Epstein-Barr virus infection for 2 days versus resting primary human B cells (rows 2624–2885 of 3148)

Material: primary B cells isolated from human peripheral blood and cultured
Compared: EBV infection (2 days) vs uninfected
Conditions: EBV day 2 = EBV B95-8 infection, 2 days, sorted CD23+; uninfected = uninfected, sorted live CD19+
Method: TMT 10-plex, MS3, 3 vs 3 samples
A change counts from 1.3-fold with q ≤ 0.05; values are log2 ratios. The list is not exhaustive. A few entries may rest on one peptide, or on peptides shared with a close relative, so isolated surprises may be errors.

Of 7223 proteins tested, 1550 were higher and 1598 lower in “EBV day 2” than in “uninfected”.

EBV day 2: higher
KCTD10, BTB/POZ domain-containing adapter for CUL3-mediated RhoA degradation protein 3 | +0.5, 3/3 agree
E2F5, Transcription factor E2F5 | +0.5, 3/3 agree
TRIM27, Zinc finger protein RFP | +0.5, 3/3 agree
NTMT1, N-terminal Xaa-Pro-Lys N-methyltransferase 1 | +0.5, 3/3 agree
PFDN5, Prefoldin subunit 5 | +0.5, 3/3 agree
GOSR2, Golgi SNAP receptor complex member 2 | +0.5, 3/3 agree
TIMMDC1, Complex I assembly factor TIMMDC1, mitochondrial | +0.5, 3/3 agree
CNOT4, CCR4-NOT transcription complex subunit 4 | +0.5, 3/3 agree
CCT8, T-complex protein 1 subunit theta | +0.5, 3/3 agree
TRMT5, tRNA (guanine(37)-N(1))-methyltransferase | +0.5, 3/3 agree
UBE4A, Ubiquitin conjugation factor E4 A | +0.5, 3/3 agree
EIF6, Eukaryotic translation initiation factor 6 | +0.5, 3/3 agree
POLR2K, DNA-directed RNA polymerases I, II, and III subunit RPABC4 | +0.5, 3/3 agree
MARS2, Methionine--tRNA ligase, mitochondrial | +0.5, 3/3 agree
BRIX1, Ribosome biogenesis protein BRX1 homolog | +0.5, 3/3 agree
PELO, Protein pelota homolog | +0.5, 3/3 agree
BTAF1, TATA-binding protein-associated factor 172 | +0.5, 3/3 agree
ZCCHC7, Zinc finger CCHC domain-containing protein 7 | +0.5, 3/3 agree
SCYL3, Protein-associating with the carboxyl-terminal domain of ezrin | +0.5, 3/3 agree
SLC12A2, Solute carrier family 12 member 2 | +0.5, 3/3 agree
INTS13, Integrator complex subunit 13 | +0.5, 3/3 agree
ATP2C1, Calcium-transporting ATPase type 2C member 1 | +0.5, 3/3 agree
RNASEH1, Ribonuclease H1 | +0.5, 3/3 agree
NME4, Nucleoside diphosphate kinase, mitochondrial | +0.5, 3/3 agree
RPS27L, Ribosomal protein eS27-like | +0.5, 3/3 agree
CTSS, Cathepsin S | +0.5, 3/3 agree
CLASP1, CLIP-associating protein 1 | +0.5, 3/3 agree
EEF1E1, Eukaryotic translation elongation factor 1 epsilon-1 | +0.5, 3/3 agree
FHOD1, FH1/FH2 domain-containing protein 1 | +0.5, 3/3 agree
GTF2F1, General transcription factor IIF subunit 1 | +0.5, 3/3 agree
MTCL2, Microtubule cross-linking factor 2 | +0.5, 3/3 agree
CNBP, CCHC-type zinc finger nucleic acid binding protein | +0.5, 3/3 agree
RPL36, Large ribosomal subunit protein eL36 | +0.5, 3/3 agree
MLH1, DNA mismatch repair protein Mlh1 | +0.5, 3/3 agree
CCT5, T-complex protein 1 subunit epsilon | +0.5, 3/3 agree
COG6, Conserved oligomeric Golgi complex subunit 6 | +0.5, 3/3 agree
MIA3, Transport and Golgi organization protein 1 homolog | +0.5, 3/3 agree
LYRM2, LYR motif-containing protein 2 | +0.5, 3/3 agree
PDSS2, All trans-polyprenyl-diphosphate synthase PDSS2 | +0.5, 3/3 agree
SSBP4, Single-stranded DNA-binding protein 4 | +0.5, 3/3 agree
NPM1, Nucleophosmin | +0.5, 3/3 agree
ISG20, Interferon-stimulated gene 20 kDa protein | +0.5, 3/3 agree
MRPL53, Large ribosomal subunit protein mL53 | +0.5, 3/3 agree
MAP9, Microtubule-associated protein 9 | +0.5, 3/3 agree
KATNB1, Katanin p80 WD40 repeat-containing subunit B1 | +0.5, 3/3 agree
EIF4G3, Eukaryotic translation initiation factor 4 gamma 3 | +0.5, 3/3 agree
EMC3, ER membrane protein complex subunit 3 | +0.5, 3/3 agree
TLR7, Toll-like receptor 7 | +0.5, 3/3 agree
MARS1, Methionine--tRNA ligase, cytoplasmic | +0.5, 3/3 agree
CDK7, Cyclin-dependent kinase 7 | +0.5, 3/3 agree
KIF20B, Kinesin-like protein KIF20B | +0.5, 3/3 agree
ZC3H15, Zinc finger CCCH domain-containing protein 15 | +0.5, 3/3 agree
TNIP1, TNFAIP3-interacting protein 1 | +0.5, 3/3 agree
TIMM17B, Mitochondrial import inner membrane translocase subunit Tim17-B | +0.5, 3/3 agree
C1GALT1, Glycoprotein-N-acetylgalactosamine 3-beta-galactosyltransferase 1 | +0.5, 3/3 agree
SIRT6, NAD-dependent protein deacylase sirtuin-6 | +0.5, 2/2 agree
USP16, Ubiquitin carboxyl-terminal hydrolase 16 | +0.5, 3/3 agree
RBM34, RNA-binding protein 34 | +0.5, 3/3 agree
PCLAF, PCNA-associated factor | +0.5, 3/3 agree
MORC2, ATPase MORC2 | +0.5, 3/3 agree
RPS13, Small ribosomal subunit protein uS15 | +0.5, 3/3 agree
NCAPH, Condensin complex subunit 2 | +0.5, 3/3 agree
RPS3A, Small ribosomal subunit protein eS1 | +0.5, 3/3 agree
EIF3C, Eukaryotic translation initiation factor 3 subunit C | +0.5, 3/3 agree
CUSTOS, Protein CUSTOS | +0.5, 3/3 agree
NENF, Neudesin | +0.5, 3/3 agree
TBRG4, FAST kinase domain-containing protein 4 | +0.5, 3/3 agree
RPL10A, Large ribosomal subunit protein uL1 | +0.5, 3/3 agree
RMND5A, E3 ubiquitin-protein transferase RMND5A | +0.5, 3/3 agree
PFAS, Phosphoribosylformylglycinamidine synthase | +0.5, 3/3 agree
RPL15, Large ribosomal subunit protein eL15 | +0.5, 3/3 agree
CCDC47, PAT complex subunit CCDC47 | +0.5, 3/3 agree
NUDT9, ADP-ribose pyrophosphatase, mitochondrial | +0.5, 3/3 agree
TEX2, Testis-expressed protein 2 | +0.5, 3/3 agree
EIF3J, Eukaryotic translation initiation factor 3 subunit J | +0.5, 3/3 agree
YTHDF1, YTH domain-containing family protein 1 | +0.5, 3/3 agree
PRMT5, Protein arginine N-methyltransferase 5 | +0.5, 3/3 agree
CCT2, T-complex protein 1 subunit beta | +0.5, 3/3 agree
TRIP11, Thyroid receptor-interacting protein 11 | +0.5, 3/3 agree
BLMH, Bleomycin hydrolase | +0.5, 3/3 agree
ANKLE2, Ankyrin repeat and LEM domain-containing protein 2 | +0.5, 3/3 agree
RPL5, Large ribosomal subunit protein uL18 | +0.5, 3/3 agree
YJU2, Splicing factor YJU2 | +0.5, 3/3 agree
MVD, Diphosphomevalonate decarboxylase | +0.5, 3/3 agree
MED19, Mediator of RNA polymerase II transcription subunit 19 | +0.5, 3/3 agree
GRN, Progranulin | +0.5, 3/3 agree
TXNDC9, Thioredoxin domain-containing protein 9 | +0.4, 3/3 agree
PSME3IP1, PSME3-interacting protein | +0.4, 3/3 agree
CBX6, Chromobox protein homolog 6 | +0.4, 3/3 agree
GOLT1B, Vesicle transport protein GOT1B | +0.4, 3/3 agree
MRPS18B, Small ribosomal subunit protein mS40 | +0.4, 3/3 agree
IFT74, Intraflagellar transport protein 74 homolog | +0.4, 3/3 agree
CUL1, Cullin-1 | +0.4, 3/3 agree
TRIM56, E3 ubiquitin-protein ligase TRIM56 | +0.4, 3/3 agree
MRPL20, Large ribosomal subunit protein bL20m | +0.4, 3/3 agree
FARP2, FERM, ARHGEF and pleckstrin domain-containing protein 2 | +0.4, 3/3 agree
ICAM1, Intercellular adhesion molecule 1 | +0.4, 3/3 agree
NDUFAF3, NADH dehydrogenase [ubiquinone] 1 alpha subcomplex assembly factor 3 | +0.4, 3/3 agree
LIAS, Lipoyl synthase, mitochondrial | +0.4, 3/3 agree
AKAP11, A-kinase anchor protein 11 | +0.4, 3/3 agree
IMPDH1, Inosine-5'-monophosphate dehydrogenase 1 | +0.4, 3/3 agree
MRPS2, Small ribosomal subunit protein uS2m | +0.4, 3/3 agree
EIF3D, Eukaryotic translation initiation factor 3 subunit D | +0.4, 3/3 agree
HEMK2, Methyltransferase HEMK2 | +0.4, 3/3 agree
ENO1, Alpha-enolase | +0.4, 3/3 agree
ADNP2, Activity-dependent neuroprotector homeobox protein 2 | +0.4, 3/3 agree
SLC25A6, ADP/ATP translocase 3 | +0.4, 3/3 agree
JADE3, Protein Jade-3 | +0.4, 3/3 agree
NKAPD1, Uncharacterized protein NKAPD1 | +0.4, 3/3 agree
THUMPD2, U6 snRNA (guanine-N(2))-methyltransferase THUMPD2 | +0.4, 3/3 agree
NUDCD1, NudC domain-containing protein 1 | +0.4, 3/3 agree
ELOB, Elongin-B | +0.4, 3/3 agree
KIF11, Kinesin-like protein KIF11 | +0.4, 3/3 agree
RPS16, Small ribosomal subunit protein uS9 | +0.4, 3/3 agree
RPL27A, Large ribosomal subunit protein uL15 | +0.4, 3/3 agree
PIP5K1A, Phosphatidylinositol 4-phosphate 5-kinase type-1 alpha | +0.4, 3/3 agree
FANCI, Fanconi anemia group I protein | +0.4, 3/3 agree
RPL22, Large ribosomal subunit protein eL22 | +0.4, 3/3 agree
PPP4R3B, Serine/threonine-protein phosphatase 4 regulatory subunit 3B | +0.4, 3/3 agree
RANGAP1, Ran GTPase-activating protein 1 | +0.4, 3/3 agree
RPL26, Large ribosomal subunit protein uL24 | +0.4, 3/3 agree
TBCD, Tubulin-specific chaperone D | +0.4, 3/3 agree
TXNL1, Thioredoxin-like protein 1 | +0.4, 3/3 agree
MRPS31, Small ribosomal subunit protein mS31 | +0.4, 3/3 agree
MIER3, Mesoderm induction early response protein 3 | +0.4, 2/2 agree
METTL25, Probable methyltransferase-like protein 25 | +0.4, 3/3 agree
PHPT1, 14 kDa phosphohistidine phosphatase | +0.4, 3/3 agree
RPL23A, Large ribosomal subunit protein uL23 | +0.4, 3/3 agree
UCKL1, Uridine-cytidine kinase-like 1 | +0.4, 3/3 agree
DDX27, Probable ATP-dependent RNA helicase DDX27 | +0.4, 3/3 agree
OCRL, Inositol polyphosphate 5-phosphatase OCRL | +0.4, 3/3 agree

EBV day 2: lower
RUFY1, RUN and FYVE domain-containing protein 1 | -0.5, 3/3 agree
RAB14, Ras-related protein Rab-14 | -0.5, 3/3 agree
KMO, Kynurenine 3-monooxygenase | -0.5, 3/3 agree
MLYCD, Malonyl-CoA decarboxylase, mitochondrial | -0.5, 3/3 agree
MYO15A, Unconventional myosin-XV | -0.5, 3/3 agree
EZR, Ezrin | -0.5, 3/3 agree
AFG1L, AFG1-like ATPase | -0.5, 3/3 agree
ATP5IF1, ATPase inhibitor, mitochondrial | -0.5, 3/3 agree
SPG11, Spatacsin | -0.5, 3/3 agree
CCDC71, Coiled-coil domain-containing protein 71 | -0.5, 3/3 agree
ACOT13, Acyl-coenzyme A thioesterase 13 | -0.5, 2/2 agree
HNRNPA1L2, Heterogeneous nuclear ribonucleoprotein A1-like 2 | -0.5, 3/3 agree
HDAC7, Histone deacetylase 7 | -0.5, 3/3 agree
FBXW11, F-box/WD repeat-containing protein 11 | -0.5, 3/3 agree
STAP1, Signal-transducing adaptor protein 1 | -0.4, 3/3 agree
NDUFA10, NADH dehydrogenase [ubiquinone] 1 alpha subcomplex subunit 10, mitochondrial | -0.4, 3/3 agree
DCXR, L-xylulose reductase | -0.4, 3/3 agree
COA1, Cytochrome c oxidase assembly factor 1 homolog | -0.4, 3/3 agree
ZNF184, Zinc finger protein 184 | -0.4, 3/3 agree
FAM185A, Protein FAM185A | -0.4, 3/3 agree
FAHD1, Oxaloacetate tautomerase FAHD1, mitochondrial | -0.4, 3/3 agree
BORCS6, BLOC-1-related complex subunit 6 | -0.4, 3/3 agree
TMED3, Transmembrane emp24 domain-containing protein 3 | -0.4, 3/3 agree
CNR2, Cannabinoid receptor 2 | -0.4, 3/3 agree
CLTB, Clathrin light chain B | -0.4, 3/3 agree
KCNAB2, Voltage-gated potassium channel subunit beta-2 | -0.4, 3/3 agree
HIVEP2, Transcription factor HIVEP2 | -0.4, 3/3 agree
C19orf53, Leydig cell tumor 10 kDa protein homolog | -0.4, 3/3 agree
UBA3, NEDD8-activating enzyme E1 catalytic subunit | -0.4, 3/3 agree
SEPTIN1, Septin-1 | -0.4, 3/3 agree
AKR1A1, Aldo-keto reductase family 1 member A1 | -0.4, 3/3 agree
PANK4, 4'-phosphopantetheine phosphatase | -0.4, 3/3 agree
ALKBH5, RNA demethylase ALKBH5 | -0.4, 3/3 agree
MTERF4, Transcription termination factor 4, mitochondrial | -0.4, 3/3 agree
CDK5, Cyclin-dependent kinase 5 | -0.4, 3/3 agree
HAUS3, HAUS augmin-like complex subunit 3 | -0.4, 3/3 agree
ANKRD12, Ankyrin repeat domain-containing protein 12 | -0.4, 3/3 agree
DYRK1A, Dual specificity tyrosine-phosphorylation-regulated kinase 1A | -0.4, 3/3 agree
NFYC, Nuclear transcription factor Y subunit gamma | -0.4, 3/3 agree
TRIO, Triple functional domain protein | -0.4, 3/3 agree
SEPTIN8, Septin-8 | -0.4, 3/3 agree
MPST, 3-mercaptopyruvate sulfurtransferase | -0.4, 3/3 agree
PLCL2, Inactive phospholipase C-like protein 2 | -0.4, 3/3 agree
SCAPER, S phase cyclin A-associated protein in the endoplasmic reticulum | -0.4, 3/3 agree
LRCH1, Leucine-rich repeat and calponin homology domain-containing protein 1 | -0.4, 3/3 agree
ALCAM, CD166 antigen | -0.4, 3/3 agree
NEMP1, Nuclear envelope integral membrane protein 1 | -0.4, 3/3 agree
WDR91, WD repeat-containing protein 91 | -0.4, 3/3 agree
CTCF, Transcriptional repressor CTCF | -0.4, 3/3 agree
DDB2, DNA damage-binding protein 2 | -0.4, 3/3 agree
HADHA, Trifunctional enzyme subunit alpha, mitochondrial | -0.4, 3/3 agree
UQCRFS1P1, Putative cytochrome b-c1 complex subunit Rieske-like protein 1 | -0.4, 3/3 agree
PRXL2A, Peroxiredoxin-like 2A | -0.4, 3/3 agree
PRRC1, Protein PRRC1 | -0.4, 3/3 agree
NDUFS2, NADH dehydrogenase [ubiquinone] iron-sulfur protein 2, mitochondrial | -0.4, 3/3 agree
GCLC, Glutamate--cysteine ligase catalytic subunit | -0.4, 3/3 agree
TMEM106A, Transmembrane protein 106A | -0.4, 3/3 agree
NDUFA1, NADH dehydrogenase [ubiquinone] 1 alpha subcomplex subunit 1 | -0.4, 3/3 agree
RPS6KA3, Ribosomal protein S6 kinase alpha-3 | -0.4, 3/3 agree
VPS18, Vacuolar protein sorting-associated protein 18 homolog | -0.4, 3/3 agree
EVL, Ena/VASP-like protein | -0.4, 3/3 agree
HSDL1, Inactive hydroxysteroid dehydrogenase-like protein 1 | -0.4, 3/3 agree
MAP2K4, Dual specificity mitogen-activated protein kinase kinase 4 | -0.4, 3/3 agree
DSTN, Destrin | -0.4, 3/3 agree
OPA1, Dynamin-like GTPase OPA1, mitochondrial | -0.4, 3/3 agree
HDGFL3, Hepatoma-derived growth factor-related protein 3 | -0.4, 3/3 agree
NAE1, NEDD8-activating enzyme E1 regulatory subunit | -0.4, 3/3 agree
XPC, DNA repair protein complementing XP-C cells | -0.4, 3/3 agree
CELF2, CUGBP Elav-like family member 2 | -0.4, 3/3 agree
MARF1, Meiosis regulator and mRNA stability factor 1 | -0.4, 3/3 agree
FAM98B, Protein FAM98B | -0.4, 3/3 agree
TMEM263, Transmembrane protein 263 | -0.4, 3/3 agree
COX4I1, Cytochrome c oxidase subunit 4 isoform 1, mitochondrial | -0.4, 3/3 agree
PI4KA, Phosphatidylinositol 4-kinase alpha | -0.4, 3/3 agree
DTD1, D-aminoacyl-tRNA deacylase 1 | -0.4, 3/3 agree
PCBD2, Pterin-4-alpha-carbinolamine dehydratase 2 | -0.4, 3/3 agree
ZNF592, Zinc finger protein 592 | -0.4, 3/3 agree
TSC22D4, TSC22 domain family protein 4 | -0.4, 3/3 agree
UACA, Uveal autoantigen with coiled-coil domains and ankyrin repeats | -0.4, 3/3 agree
ATG4C, Cysteine protease ATG4C | -0.4, 3/3 agree
ATP5PD, ATP synthase peripheral stalk subunit d, mitochondrial | -0.4, 3/3 agree
SAE1, SUMO-activating enzyme subunit 1 | -0.4, 3/3 agree
RBL2, Retinoblastoma-like protein 2 | -0.4, 3/3 agree
GUK1, Guanylate kinase | -0.4, 3/3 agree
MYL6, Myosin light polypeptide 6 | -0.4, 3/3 agree
MYL12B, Myosin regulatory light chain 12B | -0.4, 3/3 agree
PREB, Guanine nucleotide-exchange factor SEC12 | -0.4, 3/3 agree
SLC43A2, Large neutral amino acids transporter small subunit 4 | -0.4, 3/3 agree
NR2C2, Nuclear receptor subfamily 2 group C member 2 | -0.4, 3/3 agree
GALK2, N-acetylgalactosamine kinase | -0.4, 3/3 agree
PEF1, Peflin | -0.4, 3/3 agree
GK, Glycerol kinase | -0.4, 3/3 agree
SPRYD4, SPRY domain-containing protein 4 | -0.4, 3/3 agree
CTBP1, C-terminal-binding protein 1 | -0.4, 3/3 agree
ISOC1, Isochorismatase domain-containing protein 1 | -0.4, 3/3 agree
STAG2, Cohesin subunit SA-2 | -0.4, 3/3 agree
ELMO1, Engulfment and cell motility protein 1 | -0.4, 3/3 agree
NDUFS1, NADH-ubiquinone oxidoreductase 75 kDa subunit, mitochondrial | -0.4, 3/3 agree
VAMP7, Vesicle-associated membrane protein 7 | -0.4, 3/3 agree
ERLEC1, Endoplasmic reticulum lectin 1 | -0.4, 3/3 agree
STXBP3, Syntaxin-binding protein 3 | -0.4, 3/3 agree
UQCRB, Cytochrome b-c1 complex subunit 7 | -0.4, 3/3 agree
AIFM1, Apoptosis-inducing factor 1, mitochondrial | -0.4, 3/3 agree
AGL, Glycogen debranching enzyme | -0.4, 3/3 agree
NDUFB7, NADH dehydrogenase [ubiquinone] 1 beta subcomplex subunit 7 | -0.4, 3/3 agree
NDUFB3, NADH dehydrogenase [ubiquinone] 1 beta subcomplex subunit 3 | -0.4, 3/3 agree
ARL8A, ADP-ribosylation factor-like protein 8A | -0.4, 3/3 agree
RASA2, Ras GTPase-activating protein 2 | -0.4, 3/3 agree
RAD21, Double-strand-break repair protein rad21 homolog | -0.4, 3/3 agree
PARS2, Probable proline--tRNA ligase, mitochondrial | -0.4, 2/2 agree
ATP11B, Phospholipid-transporting ATPase IF | -0.4, 3/3 agree
PTK2, Focal adhesion kinase 1 | -0.4, 3/3 agree
CA2, Carbonic anhydrase 2 | -0.4, 3/3 agree
INPPL1, Phosphatidylinositol 3,4,5-trisphosphate 5-phosphatase 2 | -0.4, 3/3 agree
MPI, Mannose-6-phosphate isomerase | -0.4, 3/3 agree
GPATCH11, G patch domain-containing protein 11 | -0.4, 3/3 agree
PCTP, Phosphatidylcholine transfer protein | -0.4, 3/3 agree
CBX5, Chromobox protein homolog 5 | -0.4, 3/3 agree
YDJC, Carbohydrate deacetylase | -0.4, 3/3 agree
RAB39B, Ras-related protein Rab-39B | -0.4, 3/3 agree
CLEC4A, C-type lectin domain family 4 member A | -0.4, 3/3 agree
LNPEP, Leucyl-cystinyl aminopeptidase | -0.4, 3/3 agree
IQGAP2, Ras GTPase-activating-like protein IQGAP2 | -0.4, 3/3 agree
PDCD6, Programmed cell death protein 6 | -0.4, 3/3 agree
UBR1, E3 ubiquitin-protein ligase UBR1 | -0.4, 3/3 agree
TPM3, Tropomyosin alpha-3 chain | -0.4, 3/3 agree
CSK, Tyrosine-protein kinase CSK | -0.4, 3/3 agree
PRDM10, PR domain zinc finger protein 10 | -0.4, 3/3 agree
EFL1, Elongation factor-like GTPase 1 | -0.4, 3/3 agree
CPT1A, Carnitine O-palmitoyltransferase 1, liver isoform | -0.4, 3/3 agree
SIRT2, NAD-dependent protein deacetylase sirtuin-2 | -0.4, 3/3 agree